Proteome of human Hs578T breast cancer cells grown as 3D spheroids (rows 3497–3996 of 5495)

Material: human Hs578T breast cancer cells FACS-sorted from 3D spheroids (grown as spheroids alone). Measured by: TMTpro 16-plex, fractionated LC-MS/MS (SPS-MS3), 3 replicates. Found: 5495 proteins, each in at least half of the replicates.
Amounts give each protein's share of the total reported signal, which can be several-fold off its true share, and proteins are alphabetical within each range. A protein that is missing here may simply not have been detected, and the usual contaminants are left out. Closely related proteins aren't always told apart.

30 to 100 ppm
Methylthioribulose-1-phosphate dehydratase (APIP); Arf-GAP with SH3 domain, ANK repeat and PH domain-containing protein 3 (ASAP3); UPF0488 protein C8orf33 (C8orf33); Calmodulin-regulated spectrin-associated protein 1 (CAMSAP1); Coiled-coil domain-containing protein 124 (CCDC124); Calmin (CLMN); Circadian locomoter output cycles protein kaput (CLOCK); DCN1-like protein 5 (DCUN1D5); Probable ATP-dependent RNA helicase DHX35 (DHX35); Dedicator of cytokinesis protein 1 (DOCK1); Segment polarity protein dishevelled homolog DVL-3 (DVL3); EEF1A lysine methyltransferase 2 (EEF1AKMT2).
Egl nine homolog 1 (EGLN1); Gem-associated protein 4 (GEMIN4); DNA replication complex GINS protein PSF2 (GINS2); Glutaredoxin-1 (GLRX); G patch domain-containing protein 11 (GPATCH11); HCG1984214, isoform CRA_a (hCG_1984214); HEAT repeat-containing protein 5B (HEATR5B); Helicase-like transcription factor (HLTF); Integrator complex subunit 6 (INTS6); IQ motif and SEC7 domain-containing protein 1 (IQSEC1); Inositol-trisphosphate 3-kinase C (ITPKC); Lysine-specific demethylase 4B (KDM4B).
Histone-lysine N-methyltransferase 2A (KMT2A); Lethal(3)malignant brain tumor-like protein 3 (L3MBTL3); Mediator of RNA polymerase II transcription subunit 15 (MED15); Malonyl-CoA decarboxylase, mitochondrial (MLYCD); Small ribosomal subunit protein uS10m (MRPS10); Neurobeachin-like protein 1 (NBEAL1); NFU1 iron-sulfur cluster scaffold homolog, mitochondrial (NFU1); Neuroguidin (NGDN); Nischarin (NISCH); Pre-B-cell leukemia transcription factor-interacting protein 1 (PBXIP1); Phytanoyl-CoA dioxygenase domain-containing protein 1 (PHYHD1); Liprin-beta-2 (PPFIBP2).
Peptidyl-prolyl cis-trans isomerase-like 3 (PPIL3); E3 ubiquitin-protein ligase PPP1R11 (PPP1R11); Serine/threonine-protein phosphatase 4 catalytic subunit (PPP4C); Sulfhydryl oxidase 2 (QSOX2); Rac GTPase-activating protein 1 (RACGAP1); RILP-like protein 1 (RILPL1); Steroid receptor RNA activator 1 (SRA1); AMSH-like protease (STAMBPL1); Syntaxin-8 (STX8); Syntaxin-binding protein 5 (STXBP5); Synaptogyrin-2 (SYNGR2); Tripartite motif-containing protein 5 (TRIM5).
tRNA-splicing endonuclease subunit Sen54 (TSEN54); tRNA wybutosine-synthesizing protein 5 (TYW5); Ubiquitin-conjugating enzyme E2 B (UBE2B); Ubiquilin-1 (UBQLN1); Vacuolar protein-sorting-associated protein 25 (VPS25); mRNA decay activator protein ZFP36L1 (ZFP36L1); Zinc finger CCCH-type with G patch domain-containing protein (ZGPAT).

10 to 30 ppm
Protein AAR2 homolog (AAR2); Alanine--tRNA ligase, mitochondrial (AARS2); Lysophosphatidylserine lipase ABHD12 (ABHD12); BRISC complex subunit Abraxas 2 (ABRAXAS2); Malonate--CoA ligase ACSF3, mitochondrial (ACSF3); Adhesion G protein-coupled receptor F5 (ADGRF5); A-kinase anchor protein 10, mitochondrial (AKAP10); UDP-N-acetylglucosamine transferase subunit ALG13 (ALG13); tRNA (carboxymethyluridine(34)-5-O)-methyltransferase ALKBH8 (ALKBH8); Archaemetzincin-2 (AMZ2); Anaphase-promoting complex subunit 1 (ANAPC1); Anaphase-promoting complex subunit 10 (ANAPC10); Anaphase-promoting complex subunit 7 (ANAPC7); Ankyrin repeat and IBR domain-containing protein 1 (ANKIB1); Ankyrin repeat domain-containing protein 26 (ANKRD26); Serine/threonine-protein phosphatase 6 regulatory ankyrin repeat subunit A (ANKRD28); AP-1 complex subunit sigma-1A (AP1S1); AP-3 complex subunit mu-2 (AP3M2).
Amyloid-beta A4 precursor protein-binding family A member 3 (APBA3); Apolipoprotein E (APOE); Amyloid protein-binding protein 2 (APPBP2); Aprataxin (APTX); Brefeldin A-inhibited guanine nucleotide-exchange protein 3 (ARFGEF3); Rho GTPase-activating protein 10 (ARHGAP10); Rho GTPase-activating protein 39 (ARHGAP39); Rho GTPase-activating protein 5 (ARHGAP5); Rho guanine nucleotide exchange factor 28 (ARHGEF28); Rho guanine nucleotide exchange factor 5 (ARHGEF5); AT-rich interactive domain-containing protein 4A (ARID4A); Ankyrin repeat and SOCS box protein 1 (ASB1); Ankyrin repeat and SOCS box protein 6 (ASB6); Histone chaperone ASF1A (ASF1A); Alpha-tubulin N-acetyltransferase 1 (ATAT1); Activating transcription factor 7-interacting protein 1 (ATF7IP); Cysteine protease ATG4B (ATG4B); Autophagy protein 5 (ATG5).
Autophagy-related protein 9A (ATG9A); Atlastin-2 (ATL2); ATM interactor (ATMIN); Sarcoplasmic/endoplasmic reticulum calcium ATPase 3 (ATP2A3); ATP synthase F(0) complex subunit g, mitochondrial (ATP5MG); Serine/threonine-protein kinase ATR (ATR); 5-azacytidine-induced protein 2 (AZI2); BPTF-associated chromatin complex component 1 (BACC1); Bargin (BARGIN); Bromodomain adjacent to zinc finger domain protein 2A (BAZ2A); BCAS3 microtubule associated cell migration factor (BCAS3); Branched-chain alpha-ketoacid dehydrogenase kinase (BCKDK); B-cell lymphoma 3 protein (BCL3); Bridge-like lipid transfer protein family member 3A (BLTP3A); Bridge-like lipid transfer protein family member 3B (BLTP3B); Protein BRICK1 (BRK1); Breast cancer metastasis-suppressor 1-like protein (BRMS1L); Bromodomain and PHD finger-containing protein 3 (BRPF3).
BUD13 homolog (BUD13); UPF0690 protein C1orf52 (C1orf52); Complement C4-B (C4B); Voltage-dependent calcium channel gamma-6 subunit (CACNG6); Caspase recruitment domain-containing protein 8 (CARD8); Coiled-coil domain-containing protein 186 (CCDC186); Copper chaperone for superoxide dismutase (CCS); Translation initiation factor eIF2 assembly protein (CDC123); Cell division cycle protein 16 homolog (CDC16); Cell division cycle protein 20 homolog (CDC20); CUGBP Elav-like family member 2 (CELF2); Major centromere autoantigen B (CENPB); Centromere protein P (CENPP); Centrosomal protein of 290 kDa (CEP290); Protein cholesin (CHLSN); N-chimaerin (CHN1); Cytosolic iron-sulfur assembly component 2A (CIAO2A); Cytoskeleton-associated protein 2 (CKAP2).
Chloride intracellular channel protein 6 (CLIC6); Clusterin (CLU); CCR4-NOT transcription complex subunit 4 (CNOT4); Coilin (COIL); Collagen alpha-1(VII) chain (COL7A1); COMM domain-containing protein 2 (COMMD2); COMM domain-containing protein 6 (COMMD6); Cytochrome c oxidase subunit 4 isoform 1, mitochondrial (COX4I1); Cytokine receptor-like factor 3 (CRLF3); Cystatin-SN (CST1); Dipeptidyl peptidase 1 (CTSC); Cullin-4A (CUL4A); CWF19-like protein 2 (CWF19L2); Cytochrome b5 reductase 4 (CYB5R4); Dystroglycan 1 (DAG1); Death-associated protein kinase 3 (DAPK3); DDB1- and CUL4-associated factor 5 (DCAF5); DDB1- and CUL4-associated factor 8 (DCAF8).
ATP-dependent RNA helicase DDX51 (DDX51); Probable ATP-dependent RNA helicase DDX56 (DDX56); Probable ATP-dependent RNA helicase DDX59 (DDX59); DENN domain-containing protein 10 (DENND10); Delta(24)-sterol reductase (DHCR24); Dehydrogenase/reductase SDR family member 11 (DHRS11); ATP-dependent RNA helicase DHX33 (DHX33); Probable ATP-dependent RNA helicase DHX40 (DHX40); Protein diaphanous homolog 3 (DIAPH3); Disco-interacting protein 2 homolog A (DIP2A); DmX-like protein 1 (DMXL1); DnaJ homolog subfamily B member 2 (DNAJB2); DnaJ homolog subfamily C member 17 (DNAJC17); Protein DPCD (DPCD); Zinc finger protein ubi-d4 (DPF2); 2-(3-amino-3-carboxypropyl)histidine synthase subunit 2 (DPH2); Inactive dipeptidyl peptidase 10 (DPP10); Protein dpy-30 homolog (DPY30).
D-aminoacyl-tRNA deacylase 1 (DTD1); Dystrobrevin alpha (DTNA); Dual specificity protein phosphatase 23 (DUSP23); Cytoplasmic dynein 2 heavy chain 1 (DYNC2H1); Peroxisomal bifunctional enzyme (EHHADH); Eukaryotic translation initiation factor 4E-binding protein 1 (EIF4EBP1); ER membrane protein complex subunit 8 (EMC8); Endonuclease domain-containing 1 protein (ENDOD1); Cytosolic endo-beta-N-acetylglucosaminidase (ENGASE); Mitochondrial enolase superfamily member 1 (ENOSF1); Protein 4.1 (EPB41); Ephrin type-A receptor 4 (EPHA4); GTPase Era, mitochondrial (ERAL1); General transcription and DNA repair factor IIH helicase/translocase subunit XPB (ERCC3); ERBB receptor feedback inhibitor 1 (ERRFI1); Persulfide dioxygenase ETHE1, mitochondrial (ETHE1); Exosome complex component RRP41 (EXOSC4); Exosome complex component RRP42 (EXOSC7).
Serine protease FAM111B (FAM111B); Glycosaminoglycan xylosylkinase (FAM20B); Fanconi anemia group D2 protein (FANCD2); FERM, ARHGEF and pleckstrin domain-containing protein 2 (FARP2); FAST kinase domain-containing protein 2, mitochondrial (FASTKD2); F-box/LRR-repeat protein 18 (FBXL18); F-box only protein 28 (FBXO28); F-box only protein 42 (FBXO42); Ferrochelatase, mitochondrial (FECH); Protein fem-1 homolog B (FEM1B); FHF complex subunit HOOK-interacting protein 1B (FHIP1B); Peptidyl-prolyl cis-trans isomerase FKBP14 (FKBP14); Peptidyl-prolyl cis-trans isomerase FKBP1A (FKBP1A); Folliculin (FLCN); Formin-like protein 1 (FMNL1); Tyrosine-protein kinase FRK (FRK); Alpha-(1,6)-fucosyltransferase (FUT8); Galactocerebrosidase (GALC).
Polypeptide N-acetylgalactosaminyltransferase 4 (GALNT4); Galactose-1-phosphate uridylyltransferase (GALT); Glutamine amidotransferase-like class 1 domain-containing protein 1 (GATD1); Gem-associated protein 8 (GEMIN8); GRB10-interacting GYF protein 1 (GIGYF1); Glucocorticoid-induced transcript 1 protein (GLCCI1); Glomulin (GLMN); Cytokine-like nuclear factor N-PAC (GLYR1); Glucocorticoid modulatory element-binding protein 1 (GMEB1); Guanine nucleotide-binding protein-like 3-like protein (GNL3L); Protein GOLM2 (GOLM2); Golgi phosphoprotein 3-like (GOLPH3L); G patch domain-containing protein 4 (GPATCH4); G-protein-signaling modulator 2 (GPSM2); Transcription initiation factor IIE subunit beta (GTF2E2); General transcription factor IIH subunit 4 (GTF2H4); G2 and S phase-expressed protein 1 (GTSE1); HAUS augmin-like complex subunit 4 (HAUS4).
HAUS augmin-like complex subunit 6 (HAUS6); HAUS augmin-like complex subunit 8 (HAUS8); Histone deacetylase 5 (HDAC5); HEAT repeat-containing protein 6 (HEATR6); Probable E3 ubiquitin-protein ligase HERC1 (HERC1); Adenosine 5'-monophosphoramidase HINT3 (HINT3); Basement membrane-specific heparan sulfate proteoglycan core protein (HSPG2); Protein HTATIP2 (HTATIP2); Isopentenyl-diphosphate Delta-isomerase 1 (IDI1); Interferon-induced protein with tetratricopeptide repeats 3 (IFIT3); Intraflagellar transport protein 22 homolog (IFT22); Interleukin-17 receptor A (IL17RA); INO80 complex subunit C (INO80C); INO80 complex subunit E (INO80E); Inositol polyphosphate 1-phosphatase (INPP1); Integrator complex subunit 14 (INTS14); Integrator complex subunit 2 (INTS2); Integrator complex subunit 7 (INTS7).
Importin-11 (IPO11); Interferon regulatory factor 9 (IRF9); Interferon-stimulated 20 kDa exonuclease-like 2 (ISG20L2); Pre-mRNA-splicing factor ISY1 homolog (ISY1); Tyrosine-protein kinase JAK1 (JAK1); Jupiter microtubule associated homolog 2 (JPT2); KN motif and ankyrin repeat domain-containing protein 1 (KANK1); KAT8 regulatory NSL complex subunit 1 (KANSL1); Histone acetyltransferase KAT6A (KAT6A); BTB/POZ domain-containing adapter for CUL3-mediated RhoA degradation protein 3 (KCTD10); KH homology domain-containing protein 4 (KHDC4); Putative monooxygenase p33MONOX (KIAA1191); Kinesin-like protein KIF16B (KIF16B); Kin of IRRE-like protein 1 (KIRREL1); Kinetochore-associated protein 1 (KNTC1); Importin subunit alpha-7 (KPNA6); GTPase KRas (KRAS); L-2-hydroxyglutarate dehydrogenase, mitochondrial (L2HGDH).
La-related protein 6 (LARP6); Probable D-lactate dehydrogenase, mitochondrial (LDHD); Leukocyte receptor cluster member 8 (LENG8); Protein lin-54 homolog (LIN54); Lon protease homolog 2, peroxisomal (LONP2); Phosphatidate phosphatase LPIN3 (LPIN3); Protein LRATD2 (LRATD2); Leucine-rich repeat-containing protein 41 (LRRC41); Leucine-rich repeat-containing protein 57 (LRRC57); Leucine-rich repeat-containing protein 58 (LRRC58); Protein LSM14 homolog A (LSM14A); Lipolysis-stimulated lipoprotein receptor (LSR); E3 ubiquitin-protein ligase listerin (LTN1); LYR motif-containing protein 1 (LYRM1); Protein LZIC (LZIC); E3 ubiquitin-protein transferase MAEA (MAEA); Mitogen-activated protein kinase kinase kinase 20 (MAP3K20); Mitogen-activated protein kinase kinase kinase kinase 3 (MAP4K3).
Mitogen-activated protein kinase 9 (MAPK9); Serine/threonine-protein kinase greatwall (MASTL); Mitochondrial antiviral-signaling protein (MAVS); Nucleotidyltransferase MB21D2 (MB21D2); Germinal-center associated nuclear protein (MCM3AP); MTOR-associated protein MEAK7 (MEAK7); Mediator of RNA polymerase II transcription subunit 18 (MED18); Mediator of RNA polymerase II transcription subunit 6 (MED6); Hepatocyte growth factor receptor (MET); Calcium uptake protein 1, mitochondrial (MICU1); Probable E3 ubiquitin-protein ligase MID2 (MID2); Mesoderm induction early response protein 3 (MIER3); MIF4G domain-containing protein (MIF4GD); Protein MIS12 homolog (MIS12); Muskelin (MKLN1); Mixed lineage kinase domain-like protein (MLKL); Cobalamin trafficking protein CblD (MMADHC); MMS19 nucleotide excision repair protein homolog (MMS19).
Molybdenum cofactor sulfurase (MOCOS); M-phase phosphoprotein 8 (MPHOSPH8); rRNA methyltransferase 3, mitochondrial (MRM3); Large ribosomal subunit protein bL17m (MRPL17); Large ribosomal subunit protein uL18m (MRPL18); Large ribosomal subunit protein uL22m (MRPL22); Large ribosomal subunit protein uL23m (MRPL23); Large ribosomal subunit protein bL28m (MRPL28); Large ribosomal subunit protein mL41 (MRPL41); Large ribosomal subunit protein mL49 (MRPL49); Large ribosomal subunit protein mL62 (MRPL58); Small ribosomal subunit protein uS15m (MRPS15); Small ribosomal subunit protein bS16m (MRPS16); Small ribosomal subunit protein uS2m (MRPS2); Small ribosomal subunit protein bS21m (MRPS21); Small ribosomal subunit protein mS34 (MRPS34); Transcription termination factor 3, mitochondrial (MTERF3); Mitochondrial fission regulator 1-like (MTFR1L).
Myotubularin (MTM1); Metaxin-3 (MTX3); E3 ubiquitin-protein ligase MYCBP2 (MYCBP2); Unconventional myosin-Id (MYO1D); Unconventional myosin-Vb (MYO5B); Unconventional myosin-Vc (MYO5C); N-alpha-acetyltransferase 16, NatA auxiliary subunit (NAA16); Nucleus accumbens-associated protein 1 (NACC1); Neurobeachin-like protein 2 (NBEAL2); NADH dehydrogenase [ubiquinone] 1 alpha subcomplex subunit 5 (NDUFA5); NADH dehydrogenase [ubiquinone] 1 alpha subcomplex subunit 7 (NDUFA7); Protein arginine methyltransferase NDUFAF7, mitochondrial (NDUFAF7); NADH dehydrogenase [ubiquinone] 1 beta subcomplex subunit 9 (NDUFB9); Nuclear factor of activated T-cells, cytoplasmic 2 (NFATC2); NFATC2-interacting protein (NFATC2IP); H/ACA ribonucleoprotein complex subunit 2 (NHP2); Notchless protein homolog 1 (NLE1); NmrA-like family domain-containing protein 1 (NMRAL1).
Nucleolar protein 3 (NOL3); U3 small nucleolar RNA-associated protein NOL7 (NOL7); Polynucleotide 5'-hydroxyl-kinase NOL9 (NOL9); H/ACA ribonucleoprotein complex subunit 3 (NOP10); Nucleolar protein 9 (NOP9); Neuroplastin (NPTN); Ribosyldihydronicotinamide dehydrogenase [quinone] (NQO2); Neuropilin-1 (NRP1); Histone-lysine N-methyltransferase NSD3 (NSD3); Non-structural maintenance of chromosomes element 4 homolog A (NSMCE4A); Nuclear speckle splicing regulatory protein 1 (NSRP1); 5'(3')-deoxyribonucleotidase, cytosolic type (NT5C); NudC domain-containing protein 2 (NUDCD2); FMR1-interacting protein NUFIP1 (NUFIP1); Nuclear valosin-containing protein-like (NVL); ORC ubiquitin ligase 1 (OBI1); Outer dense fiber protein 2 (ODF2); Origin recognition complex subunit 4 (ORC4).
Esterase OVCA2 (OVCA2); PABIR family member 2 (PABIR2); Protein mono-ADP-ribosyltransferase PARP12 (PARP12); Poly [ADP-ribose] polymerase 2 (PARP2); Protein PAXX (PAXX); Protein-L-isoaspartate O-methyltransferase domain-containing protein 1 (PCMTD1); Peflin (PEF1); Peroxisomal targeting signal 1 receptor (PEX5); 6-phosphofructo-2-kinase/fructose-2,6-bisphosphatase 2 (PFKFB2); Phosphatase and actin regulator 2 (PHACTR2); Phosphatidylinositol 4-kinase type 2-beta (PI4K2B); Pleckstrin homology domain-containing family A member 6 (PLEKHA6); Pleckstrin homology domain-containing family A member 7 (PLEKHA7); Pleckstrin homology domain-containing family G member 3 (PLEKHG3); Xaa-Arg dipeptidase (PM20D2); Mismatch repair endonuclease PMS2 (PMS2); DNA polymerase alpha catalytic subunit (POLA1); DNA-directed RNA polymerase I subunit RPA49 (POLR1E).
DNA-directed RNA polymerase II subunit RPB3 (POLR2C); DNA-directed RNA polymerase III subunit RPC5 (POLR3E); Periphilin-1 (PPHLN1); Peptidyl-prolyl cis-trans isomerase H (PPIH); Serine/threonine-protein kinase D1 (PRKD1); Proline and serine-rich protein 2 (PROSER2); Exopolyphosphatase PRUNE1 (PRUNE1); Receptor-type tyrosine-protein phosphatase alpha (PTPRA); Receptor-type tyrosine-protein phosphatase gamma (PTPRG); Pyridine nucleotide-disulfide oxidoreductase domain-containing protein 2 (PYROXD2); R3H and coiled-coil domain-containing protein 1 (R3HCC1); R3H domain-containing protein 1 (R3HDM1); Ras-related protein Rab-8A (RAB8A); Ras-related C3 botulinum toxin substrate 2 (RAC2); RAF proto-oncogene serine/threonine-protein kinase (RAF1); Retinoic acid-induced protein 1 (RAI1); RalA-binding protein 1 (RALBP1); Rap guanine nucleotide exchange factor 1 (RAPGEF1).
Ras GTPase-activating protein nGAP (RASAL2); Ras association domain-containing protein 7 (RASSF7); Receptor expression-enhancing protein 3 (REEP3); Regulator of G-protein signaling 3 (RGS3); Rapamycin-insensitive companion of mTOR (RICTOR); Receptor-interacting serine/threonine-protein kinase 2 (RIPK2); Regulator of MON1-CCZ1 complex (RMC1); Regulator of microtubule dynamics protein 3 (RMDN3); Ribonuclease H2 subunit A (RNASEH2A); Rho-related GTP-binding protein RhoE (RND3); E3 ubiquitin-protein ligase RNF25 (RNF25); Roundabout homolog 1 (ROBO1); Inactive tyrosine-protein kinase transmembrane receptor ROR1 (ROR1); Retinitis pigmentosa 9 protein (RP9); Large ribosomal subunit protein P1 (RPLP1); Regulatory-associated protein of mTOR (RPTOR); Serine/Arginine-related protein 53 (RSRC1); RNA transcription, translation and transport factor protein (RTRAF).
Runt-related transcription factor 1 (RUNX1); RUS family member 1 (RUSF1); Retinoic acid receptor RXR-beta (RXRB); Protein S100-A16 (S100A16); Small COPII coat GTPase SAR1A (SAR1A); SAM and SH3 domain-containing protein 1 (SASH1); SR-related and CTD-associated factor 4 (SCAF4); Protein SCAI (SCAI); Selenocysteine insertion sequence-binding protein 2 (SECISBP2); Sentrin-specific protease 6 (SENP6); Serpin B8 (SERPINB8); Sideroflexin-1 (SFXN1); Serine/threonine-protein kinase Sgk3 (SGK3); Phosphatidylcholine:ceramide cholinephosphotransferase 1 (SGMS1); Small glutamine-rich tetratricopeptide repeat-containing protein alpha (SGTA); SH3 domain-binding protein 2 (SH3BP2); SH3 domain-binding protein 5-like (SH3BP5L); E3 ubiquitin-protein ligase SH3RF1 (SH3RF1).
SH3 and multiple ankyrin repeat domains protein 2 (SHANK2); Pre-mRNA-splicing factor SLU7 (SLU7); SWI/SNF-related matrix-associated actin-dependent regulator of chromatin subfamily D member 3 (SMARCD3); Synaptosomal-associated protein 29 (SNAP29); Putative small nuclear ribonucleoprotein G-like protein 15 (SNRPGP15); Sorting nexin-29 (SNX29); Sorting nexin-33 (SNX33); Sortilin (SORT1); Spermatogenesis-associated serine-rich protein 2 (SPATS2); SPATS2-like protein (SPATS2L); Spindlin interactor and repressor of chromatin-binding protein (SPINDOC); Squalene monooxygenase (SQLE); Serum response factor (SRF); SLIT-ROBO Rho GTPase-activating protein 1 (SRGAP1); RNA polymerase II subunit A C-terminal domain phosphatase SSU72 (SSU72); Starch-binding domain-containing protein 1 (STBD1); STING ER exit protein (STEEP1); Serine/threonine-protein kinase 25 (STK25).
Serine/threonine-protein kinase 35 (STK35); Serine/threonine-protein kinase 38-like (STK38L); STE20/SPS1-related proline-alanine-rich protein kinase (STK39); Dolichyl-diphosphooligosaccharide--protein glycosyltransferase subunit STT3B (STT3B); Syntaxin-5 (STX5); SUN domain-containing protein 2 (SUN2); STAGA complex 65 subunit gamma (SUPT7L); ATP-dependent RNA helicase SUPV3L1, mitochondrial (SUPV3L1); Synaptopodin (SYNPO); TGF-beta-activated kinase 1 and MAP3K7-binding protein 3 (TAB3); Transcription initiation factor TFIID subunit 8 (TAF8); Transcription initiation factor TFIID subunit 9 (TAF9); TBC1 domain family member 25 (TBC1D25); TBC1 domain family member 7 (TBC1D7); TBC1 domain family member 8B (TBC1D8B); TBC domain-containing protein kinase-like protein (TBCK); Tudor domain-containing protein 7 (TDRD7); Telomere length regulation protein TEL2 homolog (TELO2).
Testis-expressed protein 2 (TEX2); Transforming growth factor-beta receptor-associated protein 1 (TGFBRAP1); tRNA (32-2'-O)-methyltransferase regulator THADA (THADA); Mitochondrial import inner membrane translocase subunit Tim13 (TIMM13); Serine/threonine-protein kinase tousled-like 2 (TLK2); Tolloid-like protein 2 (TLL2); Transmembrane 9 superfamily member 3 (TM9SF3); Transmembrane emp24 domain-containing protein 4 (TMED4); Transmembrane protein 87A (TMEM87A); TNFAIP3-interacting protein 1 (TNIP1); Target of EGR1 protein 1 (TOE1); Trafficking protein particle complex subunit 2-like protein (TRAPPC2L); Transcription intermediary factor 1-alpha (TRIM24); tRNA (adenine(58)-N(1))-methyltransferase catalytic subunit TRMT61A (TRMT61A); tRNA (adenine(58)-N(1))-methyltransferase, mitochondrial (TRMT61B); Zinc finger transcription factor Trps1 (TRPS1); TSC22 domain family protein 4 (TSC22D4); Tetratricopeptide repeat protein 17 (TTC17).
TELO2-interacting protein 1 homolog (TTI1); Tubulin--tyrosine ligase (TTL); Tubby-related protein 3 (TULP3); Peroxisomal leader peptide-processing protease (TYSND1); Ubiquitin-associated protein 1 (UBAP1); Ubiquitin-associated and SH3 domain-containing protein B (UBASH3B); E3 ubiquitin-protein ligase UBR1 (UBR1); Protein unc-119 homolog A (UNC119); Cytochrome b-c1 complex subunit Rieske, mitochondrial (UQCRFS1); Ubiquitin carboxyl-terminal hydrolase 25 (USP25); U3 small nucleolar RNA-associated protein 15 homolog (UTP15); Vang-like protein 1 (VANGL1); Intermembrane lipid transfer protein VPS13B (VPS13B); Vacuolar protein sorting-associated protein 29 (VPS29); Vacuolar protein sorting-associated protein 33A (VPS33A); Vam6/Vps39-like protein (VPS39); Serine/threonine-protein kinase VRK1 (VRK1); WW domain-binding protein 4 (WBP4).
WD repeat domain phosphoinositide-interacting protein 3 (WDR45B); WD repeat-containing protein 62 (WDR62); WD repeat-containing protein 81 (WDR81); WD repeat, SAM and U-box domain-containing protein 1 (WDSUB1); Protein YIPF4 (YIPF4); YTH domain-containing protein 1 (YTHDC1); Zinc finger and BTB domain-containing protein 11 (ZBTB11); Zinc finger CCCH-type antiviral protein 1-like (ZC3HAV1L); Palmitoyltransferase ZDHHC13 (ZDHHC13); Zinc finger FYVE domain-containing protein 21 (ZFYVE21); Zinc finger protein 281 (ZNF281); Zinc finger protein 512 (ZNF512); NFX1-type zinc finger-containing protein 1 (ZNFX1).